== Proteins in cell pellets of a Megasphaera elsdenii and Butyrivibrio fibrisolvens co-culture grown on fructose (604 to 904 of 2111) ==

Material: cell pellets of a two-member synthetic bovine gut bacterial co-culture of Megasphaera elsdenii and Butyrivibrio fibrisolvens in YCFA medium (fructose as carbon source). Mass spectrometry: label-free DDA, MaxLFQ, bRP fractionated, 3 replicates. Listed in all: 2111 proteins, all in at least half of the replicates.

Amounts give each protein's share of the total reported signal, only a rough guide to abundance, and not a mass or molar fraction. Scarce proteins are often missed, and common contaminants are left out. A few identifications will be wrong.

diaminopimelate epimerase (SHI92164.1) from Butyrivibrio fibrisolvens: 240 ppm; 1-phosphofructokinase (AVO74178.1) from Megasphaera elsdenii: 240 ppm; D-cysteine desulfhydrase family protein (AVO74238.1) from Megasphaera elsdenii: 240 ppm; ATPase components of ABC transporters with duplicated ATPase domains (SHH83862.1) from Butyrivibrio fibrisolvens: 240 ppm; glutamine-hydrolyzing GMP synthase (AVO73682.1) from Megasphaera elsdenii: 240 ppm; two-component system, chemotaxis family, sensor kinase CheA (SHI15358.1) from Butyrivibrio fibrisolvens: 240 ppm; 50S ribosomal protein L30 (AVO74440.1) from Megasphaera elsdenii: 240 ppm; acetyl-CoA carboxylase biotin carboxyl carrier protein subunit (AVO74691.1) from Megasphaera elsdenii: 240 ppm; polysaccharide export protein (AVO74457.1) from Megasphaera elsdenii: 240 ppm; hypothetical protein SAMN02745229_02035 (SHI20330.1) from Butyrivibrio fibrisolvens: 240 ppm; aspartate--tRNA ligase (AVO75058.1) from Megasphaera elsdenii: 240 ppm; phosphoribosylformylglycinamidine synthase (AVO74231.1) from Megasphaera elsdenii: 240 ppm; 50S ribosomal protein L14 (AVO74432.1) from Megasphaera elsdenii: 240 ppm; alpha-N-arabinofuranosidase (SHI55562.1) from Butyrivibrio fibrisolvens: 240 ppm; flagellar hook protein FlgE (SHI15525.1) from Butyrivibrio fibrisolvens: 240 ppm; YggS family pyridoxal phosphate-dependent enzyme (AVO73877.1) from Megasphaera elsdenii: 230 ppm; gluconate 5-dehydrogenase (SHH66539.1) from Butyrivibrio fibrisolvens: 230 ppm; RNA polymerase Rpb6 (SHH94308.1) from Butyrivibrio fibrisolvens: 230 ppm; two-component system, chemotaxis family, response regulator CheV (SHH82284.1) from Butyrivibrio fibrisolvens: 230 ppm; electron transfer flavoprotein subunit alpha/FixB family protein (AVO75103.1) from Megasphaera elsdenii: 230 ppm; dihydrodipicolinate reductase (SHI40490.1) from Butyrivibrio fibrisolvens: 230 ppm; beta-glucosidase (SHI52903.1) from Butyrivibrio fibrisolvens: 230 ppm.
Acetyltransferase (GNAT) family protein (SHI21804.1) from Butyrivibrio fibrisolvens: 230 ppm; shikimate dehydrogenase (AVO73960.1) from Megasphaera elsdenii: 230 ppm; glutamate--tRNA ligase (AVO73591.1) from Megasphaera elsdenii: 230 ppm; Putative aminopeptidase FrvX (SHI18241.1) from Butyrivibrio fibrisolvens: 230 ppm; molecular chaperone HtpG (SHI11229.1) from Butyrivibrio fibrisolvens: 230 ppm; phosphomethylpyrimidine synthase ThiC (AVO75467.1) from Megasphaera elsdenii: 230 ppm; aspartate carbamoyltransferase catalytic subunit (AVO74488.1) from Megasphaera elsdenii: 230 ppm; Asp-tRNA(Asn)/Glu-tRNA(Gln) amidotransferase subunit GatB (AVO75487.1) from Megasphaera elsdenii: 230 ppm; ABC-2 type transport system ATP-binding protein (SHI80164.1) from Butyrivibrio fibrisolvens: 230 ppm; Uncharacterized spore protein YtfJ (SHI23062.1) from Butyrivibrio fibrisolvens: 220 ppm; 4-hydroxy-3-methylbut-2-en-1-yl diphosphate synthase (SHI58573.1) from Butyrivibrio fibrisolvens: 220 ppm; basic amino acid ABC transporter substrate-binding protein (AVO74182.1) from Megasphaera elsdenii: 220 ppm; Acetyltransferase (GNAT) family protein (SHJ06878.1) from Butyrivibrio fibrisolvens: 220 ppm; arabinogalactan oligomer / maltooligosaccharide transport system permease protein (SHI47077.1) from Butyrivibrio fibrisolvens: 220 ppm; 6-phosphofructokinase (AVO75218.1) from Megasphaera elsdenii: 220 ppm; hydroxyacid dehydrogenase (AVO74211.1) from Megasphaera elsdenii: 220 ppm; ATP-dependent helicase (AVO75538.1) from Megasphaera elsdenii: 220 ppm; 4-deoxy-L-threo-5-hexosulose-uronate ketol-isomerase (SHH66576.1) from Butyrivibrio fibrisolvens: 220 ppm; aminotransferase class I/II-fold pyridoxal phosphate-dependent enzyme (WP_014017159.1) from Megasphaera elsdenii: 220 ppm; histidine triad nucleotide-binding protein (AVO73514.1) from Megasphaera elsdenii: 220 ppm; histidyl-tRNA synthetase (SHI11929.1) from Butyrivibrio fibrisolvens: 220 ppm; glucose-1-phosphate adenylyltransferase (SHI04327.1) from Butyrivibrio fibrisolvens: 220 ppm.
ribulose-phosphate 3-epimerase (AVO75331.1) from Megasphaera elsdenii: 220 ppm; dihydrofolate reductase (SHI38796.1) from Butyrivibrio fibrisolvens: 220 ppm; adenosylhomocysteinase (AVO75348.1) from Megasphaera elsdenii: 220 ppm; flavodoxin family protein (AVO73481.1) from Megasphaera elsdenii: 220 ppm; nickel-dependent lactate racemase (AVO74885.1) from Megasphaera elsdenii: 220 ppm; F-type H+-transporting ATPase subunit b (SHI53408.1) from Butyrivibrio fibrisolvens: 220 ppm; DNA-binding transcriptional regulator, MocR family, contains an aminotransferase domain (SHH82476.1) from Butyrivibrio fibrisolvens: 220 ppm; peptide chain release factor 1 (AVO74907.1) from Megasphaera elsdenii: 220 ppm; bifunctional hydroxymethylpyrimidine kinase/phosphomethylpyrimidine kinase (AVO74379.1) from Megasphaera elsdenii: 220 ppm; methylglyoxal synthase (SHH88914.1) from Butyrivibrio fibrisolvens: 220 ppm; ribose-phosphate pyrophosphokinase (SHI04428.1) from Butyrivibrio fibrisolvens: 220 ppm; transcription antitermination factor NusB (AVO74638.1) from Megasphaera elsdenii: 220 ppm; 5-(carboxyamino)imidazole ribonucleotide mutase (SHI46494.1) from Butyrivibrio fibrisolvens: 220 ppm; prolyl-tRNA synthetase (SHI29284.1) from Butyrivibrio fibrisolvens: 220 ppm; Trp operon repressor family (SHI40354.1) from Butyrivibrio fibrisolvens: 220 ppm; NAD+ synthase (SHH43070.1) from Butyrivibrio fibrisolvens: 220 ppm; thioredoxin (AVO74340.1) from Megasphaera elsdenii: 220 ppm; hypothetical protein C6362_07570 (AVO74799.1) from Megasphaera elsdenii: 220 ppm; transcription termination/antitermination protein NusA (AVO73567.1) from Megasphaera elsdenii: 220 ppm; methylenetetrahydrofolate dehydrogenase (NADP+) / methenyltetrahydrofolate cyclohydrolase (SHI39633.1) from Butyrivibrio fibrisolvens: 220 ppm; cell division protein ZapA (SHI23010.1) from Butyrivibrio fibrisolvens: 220 ppm; ATP synthase F0 subunit B (AVO75191.1) from Megasphaera elsdenii: 210 ppm.
ech hydrogenase subunit C (SHI12876.1) from Butyrivibrio fibrisolvens: 210 ppm; L-ascorbate metabolism protein UlaG, beta-lactamase superfamily (SHI22195.1) from Butyrivibrio fibrisolvens: 210 ppm; uracil phosphoribosyltransferase (SHI04531.1) from Butyrivibrio fibrisolvens: 210 ppm; ACT domain-containing protein (SHH42765.1) from Butyrivibrio fibrisolvens: 210 ppm; hypothetical protein SAMN02745229_01746 (SHI15803.1) from Butyrivibrio fibrisolvens: 210 ppm; pyruvate carboxylase (AVO73709.1) from Megasphaera elsdenii: 210 ppm; Macrophage migration inhibitory factor (MIF) (SHI28057.1) from Butyrivibrio fibrisolvens: 210 ppm; anthranilate synthase component 1 (SHH82920.1) from Butyrivibrio fibrisolvens: 210 ppm; IMP cyclohydrolase (SHI28085.1) from Butyrivibrio fibrisolvens: 210 ppm; glycyl-tRNA synthetase (SHI24110.1) from Butyrivibrio fibrisolvens: 210 ppm; UDP-N-acetylglucosamine 4-epimerase (SHI03632.1) from Butyrivibrio fibrisolvens: 210 ppm; glucosamine--fructose-6-phosphate aminotransferase (isomerizing) (SHI10804.1) from Butyrivibrio fibrisolvens: 210 ppm; L-lactate dehydrogenase (AVO73670.1) from Megasphaera elsdenii: 210 ppm; Putative negative regulator of RcsB-dependent stress response (SHI85400.1) from Butyrivibrio fibrisolvens: 210 ppm; hypothetical protein SAMN02745229_00632 (SHH54537.1) from Butyrivibrio fibrisolvens: 210 ppm; bifunctional UDP-N-acetylglucosamine diphosphorylase/glucosamine-1-phosphate N-acetyltransferase GlmU (AVO73950.1) from Megasphaera elsdenii: 210 ppm; L-ribulose-5-phosphate 4-epimerase (SHH70451.1) from Butyrivibrio fibrisolvens: 210 ppm; ATP synthase F1 subunit delta (AVO75192.1) from Megasphaera elsdenii: 210 ppm; hypoxanthine phosphoribosyltransferase (AVO73826.1) from Megasphaera elsdenii: 210 ppm; hypothetical protein SAMN02745229_00381 (SHH41388.1) from Butyrivibrio fibrisolvens: 210 ppm; hypothetical protein SAMN02745229_02092 (SHI20810.1) from Butyrivibrio fibrisolvens: 210 ppm; SSU ribosomal protein S21P (SHI24093.1) from Butyrivibrio fibrisolvens: 210 ppm.
chromosome partitioning protein, ParB family (SHI56684.1) from Butyrivibrio fibrisolvens: 200 ppm; methyl-accepting chemotaxis protein (SHH88305.1) from Butyrivibrio fibrisolvens: 200 ppm; phosphoglucosamine mutase (SHI98010.1) from Butyrivibrio fibrisolvens: 200 ppm; carboxypeptidase Taq (SHI71090.1) from Butyrivibrio fibrisolvens: 200 ppm; 30S ribosomal protein S17 (AVO74431.1) from Megasphaera elsdenii: 200 ppm; Protein of unknown function (SHI67305.1) from Butyrivibrio fibrisolvens: 200 ppm, seen in 2 of 3; arginyl-tRNA synthetase (SHI25225.1) from Butyrivibrio fibrisolvens: 200 ppm; adenosylmethionine decarboxylase (AVO75307.1) from Megasphaera elsdenii: 200 ppm; amino acid ABC transporter ATP-binding protein (AVO75220.1) from Megasphaera elsdenii: 200 ppm; aconitate hydratase (SHI43585.1) from Butyrivibrio fibrisolvens: 200 ppm; hypothetical protein SAMN02745229_00015 (SHH02117.1) from Butyrivibrio fibrisolvens: 200 ppm; alanine--tRNA ligase (AVO74813.1) from Megasphaera elsdenii: 200 ppm; peptide chain release factor 2 (SHI26885.1) from Butyrivibrio fibrisolvens: 200 ppm; ATP-dependent protease subunit HslV (AVO75531.1) from Megasphaera elsdenii: 200 ppm; carbamoyl-phosphate synthase large subunit (AVO74491.1) from Megasphaera elsdenii: 200 ppm; protein jag (AVO74171.1) from Megasphaera elsdenii: 200 ppm; endo-1,4-beta-xylanase (SHI42405.1) from Butyrivibrio fibrisolvens: 200 ppm; RNase J family beta-CASP ribonuclease (AVO74381.1) from Megasphaera elsdenii: 200 ppm; class II fructose-bisphosphatase (WP_014015863.1) from Megasphaera elsdenii: 200 ppm; type I-C CRISPR-associated protein Cas7/Csd2 (AVO75099.1) from Megasphaera elsdenii: 200 ppm; 4Fe-4S dicluster domain-containing protein (AVO74533.1) from Megasphaera elsdenii: 200 ppm; aminopeptidase (AVO74091.1) from Megasphaera elsdenii: 200 ppm.
UDP-N-acetyl-D-galactosamine dehydrogenase (SHI03706.1) from Butyrivibrio fibrisolvens: 200 ppm; GTP-binding protein (SHI23329.1) from Butyrivibrio fibrisolvens: 200 ppm; flagellar operon protein TIGR03826 (SHI20431.1) from Butyrivibrio fibrisolvens: 200 ppm; acetolactate synthase, large subunit (SHH02883.1) from Butyrivibrio fibrisolvens: 200 ppm, seen in 2 of 3; EDD domain protein, DegV family (SHI25410.1) from Butyrivibrio fibrisolvens: 190 ppm; UDP-galactopyranose mutase (SHI28465.1) from Butyrivibrio fibrisolvens: 190 ppm; ech hydrogenase subunit E (SHI12899.1) from Butyrivibrio fibrisolvens: 190 ppm; 50S ribosomal protein L29 (AVO74430.1) from Megasphaera elsdenii: 190 ppm; 4-hydroxy-tetrahydrodipicolinate reductase (AVO74648.1) from Megasphaera elsdenii: 190 ppm; GDSL-like Lipase/Acylhydrolase (SHI31365.1) from Butyrivibrio fibrisolvens: 190 ppm; alpha-N-arabinofuranosidase (SHI93370.1) from Butyrivibrio fibrisolvens: 190 ppm; carbamoyl-phosphate synthase small subunit (SHI47346.1) from Butyrivibrio fibrisolvens: 190 ppm; ATP-dependent Clp protease ATP-binding subunit ClpX (SHI98309.1) from Butyrivibrio fibrisolvens: 190 ppm; 23S rRNA (guanosine2251-2'-O)-methyltransferase (SHI25359.1) from Butyrivibrio fibrisolvens: 190 ppm; Protein of unknown function (SHI48752.1) from Butyrivibrio fibrisolvens: 190 ppm; tryptophan--tRNA ligase (AVO74825.1) from Megasphaera elsdenii: 190 ppm; 2-C-methyl-D-erythritol 2,4-cyclodiphosphate synthase (SHI25337.1) from Butyrivibrio fibrisolvens: 190 ppm; GTP cyclohydrolase I (SHI18631.1) from Butyrivibrio fibrisolvens: 190 ppm; pyruvate formate lyase activating enzyme (SHI28575.1) from Butyrivibrio fibrisolvens: 190 ppm; FKBP-type peptidyl-prolyl cis-trans isomerase 2 (SHI18521.1) from Butyrivibrio fibrisolvens: 190 ppm; fused signal recognition particle receptor (SHH47765.1) from Butyrivibrio fibrisolvens: 190 ppm; RNA polymerase primary sigma factor (SHI11792.1) from Butyrivibrio fibrisolvens: 190 ppm.
Sugar (pentulose or hexulose) kinase (SHH70477.1) from Butyrivibrio fibrisolvens: 190 ppm; preprotein translocase subunit SecE (SHI26907.1) from Butyrivibrio fibrisolvens: 190 ppm, seen in 2 of 3; phosphoribosylamine--glycine ligase (AVO75436.1) from Megasphaera elsdenii: 190 ppm; MraZ protein (SHH54367.1) from Butyrivibrio fibrisolvens: 190 ppm; NAD-dependent deacetylase (SHI05075.1) from Butyrivibrio fibrisolvens: 190 ppm; TIGR01440 family protein (SHI45658.1) from Butyrivibrio fibrisolvens: 190 ppm; peroxiredoxin Q/BCP (SHH06230.1) from Butyrivibrio fibrisolvens: 190 ppm; oligoendopeptidase F (SHH12883.1) from Butyrivibrio fibrisolvens: 180 ppm; TIGR00266 family protein (SHJ07141.1) from Butyrivibrio fibrisolvens: 180 ppm; alpha/beta fold hydrolase (WP_014016167.1) from Megasphaera elsdenii: 180 ppm; purine-nucleoside phosphorylase (AVO74773.1) from Megasphaera elsdenii: 180 ppm; UDP-N-acetylmuramoyl-tripeptide--D-alanyl-D-alanine ligase (SHI20055.1) from Butyrivibrio fibrisolvens: 180 ppm; UDP-4-amino-4,6-dideoxy-N-acetyl-beta-L-altrosamine transaminase (SHI31646.1) from Butyrivibrio fibrisolvens: 180 ppm; D-alanine--D-alanine ligase (AVO74790.1) from Megasphaera elsdenii: 180 ppm; Rrf2 family transcriptional regulator (AVO74522.1) from Megasphaera elsdenii: 180 ppm; UDP-3-O-(3-hydroxymyristoyl)glucosamine N-acyltransferase (AVO74561.1) from Megasphaera elsdenii: 180 ppm; isoleucine--tRNA ligase (AVO74929.1) from Megasphaera elsdenii: 180 ppm; phenylalanyl-tRNA synthetase, alpha subunit (SHI24512.1) from Butyrivibrio fibrisolvens: 180 ppm; threonine synthase (AVO75479.1) from Megasphaera elsdenii: 180 ppm; acyl-CoA dehydrogenase (WP_021906453.1): 180 ppm, seen in 2 of 3; formate--tetrahydrofolate ligase (AVO75253.1) from Megasphaera elsdenii: 180 ppm; zinc-ribbon domain-containing protein (SHI77702.1) from Butyrivibrio fibrisolvens: 180 ppm.
bifunctional phosphopantothenoylcysteine decarboxylase/phosphopantothenate--cysteine ligase CoaBC (AVO75320.1) from Megasphaera elsdenii: 180 ppm; aspartate-ammonia ligase (SHI27793.1) from Butyrivibrio fibrisolvens: 180 ppm; dihydroorotate dehydrogenase electron transfer subunit (SHI43864.1) from Butyrivibrio fibrisolvens: 180 ppm; 3-isopropylmalate/(R)-2-methylmalate dehydratase small subunit (SHI22842.1) from Butyrivibrio fibrisolvens: 180 ppm; two-component system, chemotaxis family, response regulator CheY (SHI72678.1) from Butyrivibrio fibrisolvens: 180 ppm; transcriptional regulator, DeoR family (SHH52618.1) from Butyrivibrio fibrisolvens: 180 ppm; glycine--tRNA ligase subunit alpha (AVO75197.1) from Megasphaera elsdenii: 180 ppm; peptide deformylase (SHI90143.1) from Butyrivibrio fibrisolvens: 180 ppm; malate dehydrogenase (oxaloacetate-decarboxylating) (SHI24346.1) from Butyrivibrio fibrisolvens: 180 ppm; tryptophanyl-tRNA synthetase (SHH94227.1) from Butyrivibrio fibrisolvens: 180 ppm; NADP-dependent malic enzyme (AVO74940.1) from Megasphaera elsdenii: 170 ppm; ATP phosphoribosyltransferase regulatory subunit (SHI23198.1) from Butyrivibrio fibrisolvens: 170 ppm; tRNA threonylcarbamoyladenosine biosynthesis protein TsaE (SHI17585.1) from Butyrivibrio fibrisolvens: 170 ppm; PLP-dependent aminotransferase family protein (AVO73559.1) from Megasphaera elsdenii: 170 ppm; exodeoxyribonuclease-3 (SHJ09866.1) from Butyrivibrio fibrisolvens: 170 ppm; signal recognition particle-docking protein FtsY (AVO74976.1) from Megasphaera elsdenii: 170 ppm; protein phosphatase (SHI90332.1) from Butyrivibrio fibrisolvens: 170 ppm; hypothetical protein SAMN02745229_01261 (SHH94278.1) from Butyrivibrio fibrisolvens: 170 ppm; hypothetical protein SAMN02745229_03882 (SHI94966.1) from Butyrivibrio fibrisolvens: 170 ppm; haloacid dehalogenase-like hydrolase (SHI38613.1) from Butyrivibrio fibrisolvens: 170 ppm; transcriptional regulator, HxlR family (SHI62467.1) from Butyrivibrio fibrisolvens: 170 ppm, seen in 2 of 3; GDP-L-fucose synthase (SHI20366.1) from Butyrivibrio fibrisolvens: 170 ppm.
anti-sigma-28 factor, FlgM family (SHI28531.1) from Butyrivibrio fibrisolvens: 170 ppm, seen in 2 of 3; beta-glucosidase (SHH58513.1) from Butyrivibrio fibrisolvens: 170 ppm; FAD-binding oxidoreductase (AVO74367.1) from Megasphaera elsdenii: 170 ppm; phosphoserine phosphatase (SHI80579.1) from Butyrivibrio fibrisolvens: 170 ppm; peptidase M48 (AVO75351.1) from Megasphaera elsdenii: 170 ppm; ATPase family associated with various cellular activities (AAA) (SHI28593.1) from Butyrivibrio fibrisolvens: 170 ppm; DNA-binding response regulator, OmpR family, contains REC and winged-helix (wHTH) domain (SHI25488.1) from Butyrivibrio fibrisolvens: 170 ppm; putative hydrolase of the HAD superfamily (SHI47148.1) from Butyrivibrio fibrisolvens: 170 ppm; ribose transport system substrate-binding protein (SHI82196.1) from Butyrivibrio fibrisolvens: 170 ppm, seen in 2 of 3; methionyl-tRNA synthetase (SHI39295.1) from Butyrivibrio fibrisolvens: 170 ppm; chorismate synthase (SHH03162.1) from Butyrivibrio fibrisolvens: 170 ppm; glutamate N-acetyltransferase (SHI25453.1) from Butyrivibrio fibrisolvens: 170 ppm; chorismate synthase (AVO73961.1) from Megasphaera elsdenii: 170 ppm; Formate-tetrahydrofolate ligase (SHH03747.1) from Butyrivibrio fibrisolvens: 160 ppm; Threonine dehydrogenase (SHI10847.1) from Butyrivibrio fibrisolvens: 160 ppm; ACT domain-containing protein (AVO74593.1) from Megasphaera elsdenii: 160 ppm; ABC-type glycerol-3-phosphate transport system, substrate-binding protein (SHI38394.1) from Butyrivibrio fibrisolvens: 160 ppm; adenylosuccinate lyase (SHI11301.1) from Butyrivibrio fibrisolvens: 160 ppm; glucuronate isomerase (SHI19994.1) from Butyrivibrio fibrisolvens: 160 ppm; DNA-binding transcriptional regulator, Lrp family (SHH68137.1) from Butyrivibrio fibrisolvens: 160 ppm; diguanylate cyclase (AVO74377.1) from Megasphaera elsdenii: 160 ppm; transcription termination factor Rho (SHH13204.1) from Butyrivibrio fibrisolvens: 160 ppm.
NADH:flavin oxidoreductase (WP_014015659.1) from Megasphaera elsdenii: 160 ppm; hypothetical protein SAMN02745229_02948 (SHI35158.1) from Butyrivibrio fibrisolvens: 160 ppm; phosphoribosylaminoimidazolecarboxamide formyltransferase (AVO74668.1) from Megasphaera elsdenii: 160 ppm; methionine--tRNA ligase (AVO74061.1) from Megasphaera elsdenii: 160 ppm; UDP-glucose 4-epimerase GalE (AVO73883.1) from Megasphaera elsdenii: 160 ppm; 50S ribosomal protein L19 (AVO75200.1) from Megasphaera elsdenii: 160 ppm; type III pantothenate kinase (SHI28895.1) from Butyrivibrio fibrisolvens: 160 ppm; hypothetical protein C6362_03295 (AVO74050.1) from Megasphaera elsdenii: 160 ppm; NADH:flavin oxidoreductase (WP_014016597.1) from Megasphaera elsdenii: 160 ppm; sporulation protein (AVO74198.1) from Megasphaera elsdenii: 160 ppm; CS3B02G186100.1: 160 ppm; adenylosuccinate lyase (AVO74338.1) from Megasphaera elsdenii: 160 ppm; ADP-ribose pyrophosphatase YjhB, NUDIX family (SHH84454.1) from Butyrivibrio fibrisolvens: 160 ppm; protein of unknown function (SHI11967.1) from Butyrivibrio fibrisolvens: 160 ppm; dTDP-4-amino-4,6-dideoxygalactose transaminase (SHI31071.1) from Butyrivibrio fibrisolvens: 160 ppm; peptidase T (SHH88629.1) from Butyrivibrio fibrisolvens: 160 ppm; RnfABCDGE type electron transport complex subunit D (AVO73841.1) from Megasphaera elsdenii: 160 ppm; hypothetical protein C6362_10305 (AVO75303.1) from Megasphaera elsdenii: 150 ppm; MogA/MoaB family molybdenum cofactor biosynthesis protein (AVO74629.1) from Megasphaera elsdenii: 150 ppm; Putative TM nitroreductase (SHI91511.1) from Butyrivibrio fibrisolvens: 150 ppm; carbohydrate diacid regulator (SHI20535.1) from Butyrivibrio fibrisolvens: 150 ppm; efflux RND transporter periplasmic adaptor subunit (AVO74981.1) from Megasphaera elsdenii: 150 ppm.
Uncharacterized conserved protein YgiM, contains N-terminal SH3 domain, DUF1202 family (SHI46663.1) from Butyrivibrio fibrisolvens: 150 ppm; branched-chain amino acid transport system ATP-binding protein (SHI20021.1) from Butyrivibrio fibrisolvens: 150 ppm; hypothetical protein C6362_09745 (AVO75199.1) from Megasphaera elsdenii: 150 ppm; transcription elongation factor GreA (SHI29656.1) from Butyrivibrio fibrisolvens: 150 ppm; type III-A CRISPR-associated RAMP protein Csm3 (AVO73602.1) from Megasphaera elsdenii: 150 ppm; ribosome biogenesis GTPase Der (AVO74583.1) from Megasphaera elsdenii: 150 ppm; 50S ribosomal protein L3 (AVO74422.1) from Megasphaera elsdenii: 150 ppm; 30S ribosomal protein S14 (AVO74435.1) from Megasphaera elsdenii: 150 ppm; hypothetical protein SAMN02745229_02806 (SHI28908.1) from Butyrivibrio fibrisolvens: 150 ppm; hypothetical protein SAMN02745229_02553 (SHI26302.1) from Butyrivibrio fibrisolvens: 150 ppm; ATP-dependent Clp protease ATP-binding subunit ClpB (SHI98181.1) from Butyrivibrio fibrisolvens: 150 ppm; orotidine-5'-phosphate decarboxylase (AVO74484.1) from Megasphaera elsdenii: 150 ppm; glycine--tRNA ligase subunit beta (AVO75198.1) from Megasphaera elsdenii: 150 ppm; oligopeptide transport system permease protein (SHH12823.1) from Butyrivibrio fibrisolvens: 150 ppm; hypothetical protein SAMN02745229_03847 (SHI92452.1) from Butyrivibrio fibrisolvens: 150 ppm; hypothetical protein C6362_10285 (AVO75299.1) from Megasphaera elsdenii: 150 ppm; tyrosyl-tRNA synthetase (SHH87810.1) from Butyrivibrio fibrisolvens: 150 ppm; sulfurtransferase-like selenium metabolism protein YedF (AVO74871.1) from Megasphaera elsdenii: 150 ppm; hypothetical protein SAMN02745229_03863 (SHI93694.1) from Butyrivibrio fibrisolvens: 150 ppm; ribosome-associated protein (SHI23363.1) from Butyrivibrio fibrisolvens: 150 ppm; tripartite ATP-independent transporter solute receptor, DctP family (SHH56267.1) from Butyrivibrio fibrisolvens: 150 ppm; Protein of unknown function (SHI27824.1) from Butyrivibrio fibrisolvens: 150 ppm.
hypothetical protein SAMN02745229_03113 (SHI45841.1) from Butyrivibrio fibrisolvens: 150 ppm; large subunit ribosomal protein L33 (SHI26899.1) from Butyrivibrio fibrisolvens: 140 ppm, seen in 2 of 3; ribosome maturation factor RimP (AVO73568.1) from Megasphaera elsdenii: 140 ppm; SCP-2 sterol transfer family protein (SHI69501.1) from Butyrivibrio fibrisolvens: 140 ppm; DNA polymerase-3 subunit beta (SHI56194.1) from Butyrivibrio fibrisolvens: 140 ppm; GDSL-like Lipase/Acylhydrolase family protein (SHI21789.1) from Butyrivibrio fibrisolvens: 140 ppm; DNA-binding response regulator (AVO74768.1) from Megasphaera elsdenii: 140 ppm; N-acetylglucosamine-6-phosphate deacetylase (AVO74040.1) from Megasphaera elsdenii: 140 ppm; ABC transporter substrate-binding protein (WP_014015817.1) from Megasphaera elsdenii: 140 ppm; hypothetical protein SAMN02745229_01335 (SHI03517.1) from Butyrivibrio fibrisolvens: 140 ppm; branched-chain amino acid transport system ATP-binding protein (SHI20028.1) from Butyrivibrio fibrisolvens: 140 ppm; type III-A CRISPR-associated protein Csm2 (AVO73603.1) from Megasphaera elsdenii: 140 ppm; hypothetical protein C6362_03115 (AVO74016.1) from Megasphaera elsdenii: 140 ppm; metallo-beta-lactamase family protein (SHI38938.1) from Butyrivibrio fibrisolvens: 140 ppm; Protein of unknown function (SHI25521.1) from Butyrivibrio fibrisolvens: 140 ppm; protein translocase subunit secY/sec61 alpha (SHI27112.1) from Butyrivibrio fibrisolvens: 140 ppm; hydrogenase expression/formation protein HypE (SHI12961.1) from Butyrivibrio fibrisolvens: 140 ppm; dTDP-4-dehydrorhamnose 3,5-epimerase (AVO75211.1) from Megasphaera elsdenii: 140 ppm; N-acetylneuraminate synthase (SHI03337.1) from Butyrivibrio fibrisolvens: 140 ppm; hypothetical protein SAMN02745229_01284 (SHH94686.1) from Butyrivibrio fibrisolvens: 140 ppm; imidazoleglycerol-phosphate dehydratase (SHI23218.1) from Butyrivibrio fibrisolvens: 140 ppm; two-component system, chemotaxis family, response regulator CheY (SHI15464.1) from Butyrivibrio fibrisolvens: 140 ppm.
F-type H+-transporting ATPase subunit delta (SHI53463.1) from Butyrivibrio fibrisolvens: 140 ppm, seen in 2 of 3; MBL fold metallo-hydrolase (AVO75053.1) from Megasphaera elsdenii: 140 ppm; acetolactate synthase large subunit (AVO74756.1) from Megasphaera elsdenii: 140 ppm; hypothetical protein C6362_10060 (AVO75257.1) from Megasphaera elsdenii: 140 ppm; amidophosphoribosyltransferase (AVO75440.1) from Megasphaera elsdenii: 140 ppm; putative uncharacterized protein (CCC73906.1) from Megasphaera elsdenii: 140 ppm; phosphopyruvate hydratase (AVO74086.1) from Megasphaera elsdenii: 140 ppm; PTS sugar transporter subunit IIA (AVO74516.1) from Megasphaera elsdenii: 140 ppm; Hsp33 family molecular chaperone HslO (AVO75345.1) from Megasphaera elsdenii: 140 ppm; nicotinate-nucleotide adenylyltransferase (SHI23347.1) from Butyrivibrio fibrisolvens: 140 ppm; recombinase RecA (AVO74573.1) from Megasphaera elsdenii: 140 ppm; Hpr(Ser) kinase/phosphatase (SHI51948.1) from Butyrivibrio fibrisolvens: 140 ppm; endoglucanase (SHH67518.1) from Butyrivibrio fibrisolvens: 140 ppm; F420-0:Gamma-glutamyl ligase (AVO75304.1) from Megasphaera elsdenii: 140 ppm; Stp1/IreP family PP2C-type Ser/Thr phosphatase (AVO75328.1) from Megasphaera elsdenii: 140 ppm; putative multiple sugar transport system ATP-binding protein (SHH89259.1) from Butyrivibrio fibrisolvens: 130 ppm; polar amino acid transport system ATP-binding protein (SHJ01426.1) from Butyrivibrio fibrisolvens: 130 ppm; DNA gyrase subunit A (SHI56021.1) from Butyrivibrio fibrisolvens: 130 ppm; 3-dehydroquinate synthase (AVO73963.1) from Megasphaera elsdenii: 130 ppm; Cystathionine beta-lyase family protein involved in aluminum resistance (SHH88752.1) from Butyrivibrio fibrisolvens: 130 ppm; YidC/Oxa1 family membrane protein insertase (SHI56425.1) from Butyrivibrio fibrisolvens: 130 ppm; phenylalanine--tRNA ligase subunit alpha (AVO74803.1) from Megasphaera elsdenii: 130 ppm.
phosphoribosylglycinamide formyltransferase (AVO75438.1) from Megasphaera elsdenii: 130 ppm; methyl-accepting chemotaxis protein (SHI18610.1) from Butyrivibrio fibrisolvens: 130 ppm; hypothetical protein SAMN02745229_01472 (SHI11186.1) from Butyrivibrio fibrisolvens: 130 ppm; Diadenosine tetraphosphate (Ap4A) hydrolase (SHJ02962.1) from Butyrivibrio fibrisolvens: 130 ppm; transcriptional attenuator, LytR family (SHJ06027.1) from Butyrivibrio fibrisolvens: 130 ppm; hypothetical protein C6362_02715 (AVO73944.1) from Megasphaera elsdenii: 130 ppm; L-serine ammonia-lyase, iron-sulfur-dependent, subunit beta (AVO73971.1) from Megasphaera elsdenii: 130 ppm; Alpha galactosidase A (SHI34871.1) from Butyrivibrio fibrisolvens: 130 ppm; Ig-like domain (group 3) (SHI55519.1) from Butyrivibrio fibrisolvens: 130 ppm; Cysteine-rich secretory protein family protein (SHH83003.1) from Butyrivibrio fibrisolvens: 130 ppm; 8-oxo-dGTP diphosphatase (SHJ07725.1) from Butyrivibrio fibrisolvens: 130 ppm; histidine--tRNA ligase (AVO75057.1) from Megasphaera elsdenii: 130 ppm; iron (metal) dependent repressor, DtxR family (SHH41069.1) from Butyrivibrio fibrisolvens: 130 ppm; hypothetical protein C6362_03915 (AVO74149.1) from Megasphaera elsdenii: 130 ppm; diguanylate cyclase (GGDEF) domain-containing protein (SHI58092.1) from Butyrivibrio fibrisolvens: 130 ppm.